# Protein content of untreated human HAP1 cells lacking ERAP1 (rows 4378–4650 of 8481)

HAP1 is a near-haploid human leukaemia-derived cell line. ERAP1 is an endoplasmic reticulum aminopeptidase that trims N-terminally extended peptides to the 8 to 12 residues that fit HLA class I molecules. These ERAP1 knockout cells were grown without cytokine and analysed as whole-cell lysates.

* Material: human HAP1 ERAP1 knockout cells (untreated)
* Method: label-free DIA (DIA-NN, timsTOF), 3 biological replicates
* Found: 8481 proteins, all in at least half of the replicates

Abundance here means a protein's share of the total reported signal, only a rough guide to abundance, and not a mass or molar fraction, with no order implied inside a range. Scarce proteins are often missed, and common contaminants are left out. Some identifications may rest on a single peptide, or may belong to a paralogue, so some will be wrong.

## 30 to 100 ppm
ABCC4 (ATP-binding cassette sub-family C member 4) [O15439]; ABHD11 (sn-1-specific diacylglycerol lipase ABHD11) [Q8NFV4]; ACAD11 (Acyl-CoA dehydrogenase family member 11) [Q709F0]; ACBD6 (Acyl-CoA-binding domain-containing protein 6) [Q9BR61]; AGRN (Agrin) [O00468]; AKAP9 (A-kinase anchor protein 9) [Q99996]; AKT2 (RAC-beta serine/threonine-protein kinase) [P31751]; AKT3 (RAC-gamma serine/threonine-protein kinase) [Q9Y243]; ANKRD28 (Serine/threonine-protein phosphatase 6 regulatory ankyrin repeat subunit A) [O15084]; ANKRD50 (Ankyrin repeat domain-containing protein 50) [Q9ULJ7]; APH1A (Gamma-secretase subunit APH-1A) [Q96BI3]; ARID1B (AT-rich interactive domain-containing protein 1B) [Q8NFD5]; ARK2N (Protein ARK2N) [Q96B23]; ARMC10 (Armadillo repeat-containing protein 10) [Q8N2F6]; ARPC5L (Actin-related protein 2/3 complex subunit 5-like protein) [Q9BPX5]; ASDURF (ASNSD1 upstream open reading frame protein) [L0R819]; ASXL1 (Polycomb group protein ASXL1) [Q8IXJ9]; ATG4B (Cysteine protease ATG4B) [Q9Y4P1]; ATL1 (Atlastin-1) [Q8WXF7]; ATP10D (Phospholipid-transporting ATPase VD) [Q9P241]; ATP6V0A2 (V-type proton ATPase 116 kDa subunit a 2) [Q9Y487]; B2M (Beta-2-microglobulin) [P61769]; BAG5 (BAG family molecular chaperone regulator 5) [Q9UL15]; BBX (HMG box transcription factor BBX) [Q8WY36].
BIRC5 (Baculoviral IAP repeat-containing protein 5) [O15392]; BLTP3A (Bridge-like lipid transfer protein family member 3A) [Q6BDS2]; BOD1 (Biorientation of chromosomes in cell division protein 1) [Q96IK1]; BTBD2 (BTB/POZ domain-containing protein 2) [Q9BX70]; C11orf68 (UPF0696 protein C11orf68) [Q9H3H3]; C2CD5 (C2 domain-containing protein 5) [Q86YS7]; C8orf82 (UPF0598 protein C8orf82) [Q6P1X6]; CAAP1 (Caspase activity and apoptosis inhibitor 1) [Q9H8G2]; CACTIN (Splicing factor Cactin) [Q8WUQ7]; CBL (E3 ubiquitin-protein ligase CBL) [P22681]; CBX2 (Chromobox protein homolog 2) [Q14781]; CCDC134 (Coiled-coil domain-containing protein 134) [Q9H6E4]; CCDC22 (Coiled-coil domain-containing protein 22) [O60826]; CCDC88A (Girdin) [Q3V6T2]; CCDC9 (Coiled-coil domain-containing protein 9) [Q9Y3X0]; CCDC97 (Coiled-coil domain-containing protein 97) [Q96F63]; CCS (Copper chaperone for superoxide dismutase) [O14618]; CD99 (CD99 antigen) [P14209]; CDK5RAP2 (CDK5 regulatory subunit-associated protein 2) [Q96SN8]; CENPM (Centromere protein M) [Q9NSP4]; CEP135 (Centrosomal protein of 135 kDa) [Q66GS9]; CEP41 (Centrosomal protein of 41 kDa) [Q9BYV8]; CEP76 (Centrosomal protein of 76 kDa) [Q8TAP6]; CERT1 (Ceramide transfer protein) [Q9Y5P4].
CETN2 (Centrin-2) [P41208]; CHML (Rab proteins geranylgeranyltransferase component A 2) [P26374]; CHUK (Inhibitor of nuclear factor kappa-B kinase subunit alpha) [O15111]; CKS1B (Cyclin-dependent kinases regulatory subunit 1) [P61024]; CNNM3 (Metal transporter CNNM3) [Q8NE01]; COA3 (Cytochrome c oxidase assembly factor 3 homolog, mitochondrial) [Q9Y2R0]; COBLL1 (Cordon-bleu protein-like 1) [Q53SF7]; COL6A1 (Collagen alpha-1(VI) chain) [P12109]; COMMD10 (COMM domain-containing protein 10) [Q9Y6G5]; COMMD8 (COMM domain-containing protein 8) [Q9NX08]; COMMD9 (COMM domain-containing protein 9) [Q9P000]; COX10 (Protoheme IX farnesyltransferase, mitochondrial) [Q12887]; COX20 (Cytochrome c oxidase assembly protein COX20, mitochondrial) [Q5RI15]; CRABP2 (Cellular retinoic acid-binding protein 2) [P29373]; DCAF6 (DDB1- and CUL4-associated factor 6) [Q58WW2]; DGCR8 (Microprocessor complex subunit DGCR8) [Q8WYQ5]; DHX35 (Probable ATP-dependent RNA helicase DHX35) [Q9H5Z1]; DHX40 (Probable ATP-dependent RNA helicase DHX40) [Q8IX18]; DNAJC21 (DnaJ homolog subfamily C member 21) [Q5F1R6]; DNTTIP1 (Deoxynucleotidyltransferase terminal-interacting protein 1) [Q9H147]; DPP8 (Dipeptidyl peptidase 8) [Q6V1X1]; DPY19L1 (Protein C-mannosyl-transferase DPY19L1) [Q2PZI1]; DSN1 (Kinetochore-associated protein DSN1 homolog) [Q9H410]; DYNLT1 (Dynein light chain Tctex-type 1) [P63172].
ELOA3DP (Elongin-A3 member D) [A6NLF2]; ELOVL5 (Very long chain fatty acid elongase 5) [Q9NYP7]; EMILIN3 (EMILIN-3) [Q9NT22]; ERBIN (Erbin) [Q96RT1]; ERLEC1 (Endoplasmic reticulum lectin 1) [Q96DZ1]; FAIM (Fas apoptotic inhibitory molecule 1) [Q9NVQ4]; FAM111B (Serine protease FAM111B) [Q6SJ93]; FBXO9 (F-box only protein 9) [Q9UK97]; FNBP4 (Formin-binding protein 4) [Q8N3X1]; FOXP1 (Forkhead box protein P1) [Q9H334]; FOXP4 (Forkhead box protein P4) [Q8IVH2]; FPGS (Folylpolyglutamate synthase, mitochondrial) [Q05932]; GAA (Lysosomal alpha-glucosidase) [P10253]; GABARAP (Gamma-aminobutyric acid receptor-associated protein) [O95166]; GATB (Glutamyl-tRNA(Gln) amidotransferase subunit B, mitochondrial) [O75879]; GCA (Grancalcin) [P28676]; GCC1 (GRIP and coiled-coil domain-containing protein 1) [Q96CN9]; GFER (FAD-linked sulfhydryl oxidase ALR) [P55789]; GKAP1 (G kinase-anchoring protein 1) [Q5VSY0]; GM2A (Ganglioside GM2 activator) [P17900]; GMEB2 (Glucocorticoid modulatory element-binding protein 2) [Q9UKD1]; GNAO1 (Guanine nucleotide-binding protein G(o) subunit alpha) [P09471]; GOLPH3L (Golgi phosphoprotein 3-like) [Q9H4A5]; GOSR2 (Golgi SNAP receptor complex member 2) [O14653].
GSE1 (Genetic suppressor element 1) [Q14687]; GSTM3 (Glutathione S-transferase Mu 3) [P21266]; HARS2 (Histidine--tRNA ligase, mitochondrial) [P49590]; HAUS8 (HAUS augmin-like complex subunit 8) [Q9BT25]; HDAC3 (Histone deacetylase 3) [O15379]; HDGFL3 (Hepatoma-derived growth factor-related protein 3) [Q9Y3E1]; HERC1 (Probable E3 ubiquitin-protein ligase HERC1) [Q15751]; HMBOX1 (Homeobox-containing protein 1) [Q6NT76]; HMGCL (Hydroxymethylglutaryl-CoA lyase, mitochondrial) [P35914]; HOMER1 (Homer protein homolog 1) [Q86YM7]; HOXC8 (Homeobox protein Hox-C8) [P31273]; HTRA2 (Serine protease HTRA2, mitochondrial) [O43464]; IFT172 (Intraflagellar transport protein 172 homolog) [Q9UG01]; IGSF8 (Immunoglobulin superfamily member 8) [Q969P0]; INPP5B (Type II inositol 1,4,5-trisphosphate 5-phosphatase) [P32019]; IRAK1 (Interleukin-1 receptor-associated kinase 1) [P51617]; ISCA2 (Iron-sulfur cluster assembly 2 homolog, mitochondrial) [Q86U28]; ISY1 (Pre-mRNA-splicing factor ISY1 homolog) [Q9ULR0]; ITGB5 (Integrin beta-5) [P18084]; ITPR2 (Inositol 1,4,5-trisphosphate-gated calcium channel ITPR2) [Q14571]; KCTD12 (BTB/POZ domain-containing protein KCTD12) [Q96CX2]; KDM3A (Lysine-specific demethylase 3A) [Q9Y4C1]; KDSR (3-ketodihydrosphingosine reductase) [Q06136]; KIDINS220 (Kinase D-interacting substrate of 220 kDa) [Q9ULH0].
KLC4 (Kinesin light chain 4) [Q9NSK0]; LANCL2 (LanC-like protein 2) [Q9NS86]; LEMD2 (LEM domain-containing protein 2) [Q8NC56]; LIAT1 (Protein LIAT1) [Q6ZQX7]; LONRF2 (LON peptidase N-terminal domain and RING finger protein 2) [Q1L5Z9]; MAN2C1 (Alpha-mannosidase 2C1) [Q9NTJ4]; MAOA (Amine oxidase [flavin-containing] A) [P21397]; MAPKAPK3 (MAP kinase-activated protein kinase 3) [Q16644]; MAPKAPK5 (MAP kinase-activated protein kinase 5) [Q8IW41]; MAPRE3 (Microtubule-associated protein RP/EB family member 3) [Q9UPY8]; MARK1 (Serine/threonine-protein kinase MARK1) [Q9P0L2]; MB21D2 (Nucleotidyltransferase MB21D2) [Q8IYB1]; MBD1 (Methyl-CpG-binding domain protein 1) [Q9UIS9]; MBOAT2 (Membrane-bound glycerophospholipid O-acyltransferase 2) [Q6ZWT7]; MCAM (Cell surface glycoprotein MUC18) [P43121]; MED18 (Mediator of RNA polymerase II transcription subunit 18) [Q9BUE0]; MED29 (Mediator of RNA polymerase II transcription subunit 29) [Q9NX70]; MET (Hepatocyte growth factor receptor) [P08581]; METTL9 (Protein-L-histidine N-pros-methyltransferase) [Q9H1A3]; MGA (MAX gene-associated protein) [Q8IWI9]; MIB1 (E3 ubiquitin-protein ligase MIB1) [Q86YT6]; MIDEAS (Mitotic deacetylase-associated SANT domain protein) [Q6PJG2]; MPV17L2 (Mpv17-like protein 2) [Q567V2]; MRFAP1 (MORF4 family-associated protein 1) [Q9Y605].
MRPL21 (Large ribosomal subunit protein bL21m) [Q7Z2W9]; MRPL27 (Large ribosomal subunit protein bL27m) [Q9P0M9]; MRPL55 (Large ribosomal subunit protein mL55) [Q7Z7F7]; MTF2 (Metal-response element-binding transcription factor 2) [Q9Y483]; MTFR1L (Mitochondrial fission regulator 1-like) [Q9H019]; MTIF2 (Translation initiation factor IF-2, mitochondrial) [P46199]; MYO18A (Unconventional myosin-XVIIIa) [Q92614]; MYO1E (Unconventional myosin-Ie) [Q12965]; NAGLU (Alpha-N-acetylglucosaminidase) [P54802]; NAPG (Gamma-soluble NSF attachment protein) [Q99747]; NDOR1 (NADPH-dependent diflavin oxidoreductase 1) [Q9UHB4]; NEDD1 (Protein NEDD1) [Q8NHV4]; NEDD4 (E3 ubiquitin-protein ligase NEDD4) [P46934]; NEK6 (Serine/threonine-protein kinase Nek6) [Q9HC98]; NEPRO (Nucleolus and neural progenitor protein) [Q6NW34]; NFKB2 (Nuclear factor NF-kappa-B p100 subunit) [Q00653]; NFXL1 (NF-X1-type zinc finger protein NFXL1) [Q6ZNB6]; NHERF2 (Na(+)/H(+) exchange regulatory cofactor NHE-RF2) [Q15599]; NHSL1 (NHS-like protein 1) [Q5SYE7]; NOPCHAP1 (NOP protein chaperone 1) [Q8N5I9]; NSUN4 (5-cytosine rRNA methyltransferase NSUN4) [Q96CB9]; NUBPL (Iron-sulfur cluster transfer protein NUBPL) [Q8TB37]; NUDCD3 (NudC domain-containing protein 3) [Q8IVD9]; NUDT8 (Mitochondrial coenzyme A diphosphatase NUDT8) [Q8WV74].
OPLAH (5-oxoprolinase) [O14841]; OTULIN (Ubiquitin thioesterase otulin) [Q96BN8]; PDE6D (Retinal rod rhodopsin-sensitive cGMP 3',5'-cyclic phosphodiesterase subunit delta) [O43924]; PDK3 ([Pyruvate dehydrogenase (acetyl-transferring)] kinase isozyme 3, mitochondrial) [Q15120]; PDPK1 (3-phosphoinositide-dependent protein kinase 1) [O15530]; PEX6 (Peroxisomal ATPase PEX6) [Q13608]; PFKFB3 (6-phosphofructo-2-kinase/fructose-2,6-bisphosphatase 3) [Q16875]; PGM2L1 (Glucose 1,6-bisphosphate synthase) [Q6PCE3]; PI4KB (Phosphatidylinositol 4-kinase beta) [Q9UBF8]; PIMREG (Protein PIMREG) [Q9BSJ6]; PKMYT1 (Membrane-associated tyrosine- and threonine-specific cdc2-inhibitory kinase) [Q99640]; PKP1 (Plakophilin-1) [Q13835]; PKP2 (Plakophilin-2) [Q99959]; PLEKHA3 (Pleckstrin homology domain-containing family A member 3) [Q9HB20]; PLEKHA7 (Pleckstrin homology domain-containing family A member 7) [Q6IQ23]; PLGRKT (Plasminogen receptor (KT)) [Q9HBL7]; PLPP6 (Polyisoprenoid diphosphate/phosphate phosphohydrolase PLPP6) [Q8IY26]; PLXNA1 (Plexin-A1) [Q9UIW2]; PMS2 (Mismatch repair endonuclease PMS2) [P54278]; POM121C (Nuclear envelope pore membrane protein POM 121C) [A8CG34]; POMGNT1 (Protein O-linked-mannose beta-1,2-N-acetylglucosaminyltransferase 1) [Q8WZA1]; POMK (Protein O-mannose kinase) [Q9H5K3]; POMP (Proteasome maturation protein) [Q9Y244]; PPCDC (Phosphopantothenoylcysteine decarboxylase) [Q96CD2].
PPCS (Phosphopantothenate--cysteine ligase) [Q9HAB8]; PRKCA (Protein kinase C alpha type) [P17252]; PRPSAP1 (Phosphoribosyl pyrophosphate synthase-associated protein 1) [Q14558]; PRR11 (Proline-rich protein 11) [Q96HE9]; PRUNE1 (Exopolyphosphatase PRUNE1) [Q86TP1]; PTDSS2 (Phosphatidylserine synthase 2) [Q9BVG9]; PTGR2 (Prostaglandin reductase 2) [Q8N8N7]; PURB (Transcriptional regulator protein Pur-beta) [Q96QR8]; PYCARD (Apoptosis-associated speck-like protein containing a CARD) [Q9ULZ3]; RAD54B (DNA repair and recombination protein RAD54B) [Q9Y620]; RAPGEF6 (Rap guanine nucleotide exchange factor 6) [Q8TEU7]; RCHY1 (RING finger and CHY zinc finger domain-containing protein 1) [Q96PM5]; RCOR3 (REST corepressor 3) [Q9P2K3]; RDH14 (Retinol dehydrogenase 14) [Q9HBH5]; RMND5A (E3 ubiquitin-protein transferase RMND5A) [Q9H871]; RNF169 (E3 ubiquitin-protein ligase RNF169) [Q8NCN4]; RNF185 (E3 ubiquitin-protein ligase RNF185) [Q96GF1]; RNF5 (E3 ubiquitin-protein ligase RNF5) [Q99942]; ROMO1 (Reactive oxygen species modulator 1) [P60602]; RRM2B (Ribonucleoside-diphosphate reductase subunit M2 B) [Q7LG56]; RYBP (RING1 and YY1-binding protein) [Q8N488]; SCAPER (S phase cyclin A-associated protein in the endoplasmic reticulum) [Q9BY12]; SEL1L (Protein sel-1 homolog 1) [Q9UBV2]; SERINC1 (Serine incorporator 1) [Q9NRX5].
SETX (Probable helicase senataxin) [Q7Z333]; SIRT5 (NAD-dependent protein deacylase sirtuin-5, mitochondrial) [Q9NXA8]; SLC25A20 (Mitochondrial carnitine/acylcarnitine carrier protein) [O43772]; SLC27A2 (Long-chain fatty acid transport protein 2) [O14975]; SLC7A6OS (Probable RNA polymerase II nuclear localization protein SLC7A6OS) [Q96CW6]; SLX9 (Ribosome biogenesis protein SLX9 homolog) [Q9NSI2]; SMAP2 (Stromal membrane-associated protein 2) [Q8WU79]; SMIM12 (Small integral membrane protein 12) [Q96EX1]; SPINDOC (Spindlin interactor and repressor of chromatin-binding protein) [Q9BUA3]; SRA1 (Steroid receptor RNA activator 1) [Q9HD15]; SREBF2 (Sterol regulatory element-binding protein 2) [Q12772]; SRP19 (Signal recognition particle 19 kDa protein) [P09132]; SSH3 (Protein phosphatase Slingshot homolog 3) [Q8TE77]; STIM1 (Stromal interaction molecule 1) [Q13586]; STK11IP (Serine/threonine-protein kinase 11-interacting protein) [Q8N1F8]; STK38 (Serine/threonine-protein kinase 38) [Q15208]; STX18 (Syntaxin-18) [Q9P2W9]; STX3 (Syntaxin-3) [Q13277]; SUV39H1 (Histone-lysine N-methyltransferase SUV39H1) [O43463]; SZRD1 (SUZ RNA-binding domain-containing) [Q7Z422]; TAOK1 (Serine/threonine-protein kinase TAO1) [Q7L7X3]; TBC1D17 (TBC1 domain family member 17) [Q9HA65]; TBK1 (Serine/threonine-protein kinase TBK1) [Q9UHD2]; TFAP4 (Transcription factor AP-4) [Q01664].
TGFBRAP1 (Transforming growth factor-beta receptor-associated protein 1) [Q8WUH2]; TIMM10B (Mitochondrial import inner membrane translocase subunit Tim10 B) [Q9Y5J6]; TIMMDC1 (Complex I assembly factor TIMMDC1, mitochondrial) [Q9NPL8]; TM7SF3 (Transmembrane 7 superfamily member 3) [Q9NS93]; TMEM109 (Voltage-gated monoatomic cation channel TMEM109) [Q9BVC6]; TMEM129 (E3 ubiquitin-protein ligase TM129) [A0AVI4]; TMF1 (TATA element modulatory factor) [P82094]; TOR1AIP2 (Torsin-1A-interacting protein 2) [Q8NFQ8]; TRAPPC5 (Trafficking protein particle complex subunit 5) [Q8IUR0]; TRIM2 (Tripartite motif-containing protein 2) [Q9C040]; TRIM27 (Zinc finger protein RFP) [P14373]; TRO (Trophinin) [Q12816]; TRPT1 (tRNA 2'-phosphotransferase 1) [Q86TN4]; TSPYL1 (Testis-specific Y-encoded-like protein 1) [Q9H0U9]; TTC33 (Tetratricopeptide repeat protein 33) [Q6PID6]; TTF1 (Transcription termination factor 1) [Q15361]; TTI1 (TELO2-interacting protein 1 homolog) [O43156]; UBIAD1 (UbiA prenyltransferase domain-containing protein 1) [Q9Y5Z9]; UQCRB (Cytochrome b-c1 complex subunit 7) [P14927]; UQCRQ (Cytochrome b-c1 complex subunit 8) [O14949]; USP1 (Ubiquitin carboxyl-terminal hydrolase 1) [O94782]; VEZT (Vezatin) [Q9HBM0]; VIRMA (Protein virilizer homolog) [Q69YN4]; VPS18 (Vacuolar protein sorting-associated protein 18 homolog) [Q9P253].
WDCP (WD repeat and coiled-coil-containing protein) [Q9H6R7]; YAP1 (Transcriptional coactivator YAP1) [P46937]; ZBTB10 (Zinc finger and BTB domain-containing protein 10) [Q96DT7]; ZDHHC13 (Palmitoyltransferase ZDHHC13) [Q8IUH4]; ZHX2 (Zinc fingers and homeoboxes protein 2) [Q9Y6X8]; ZNF106 (Zinc finger protein 106) [Q9H2Y7]; ZNF462 (Zinc finger protein 462) [Q96JM2]; ZNF592 (Zinc finger protein 592) [Q92610]; ZNRF2 (E3 ubiquitin-protein ligase ZNRF2) [Q8NHG8].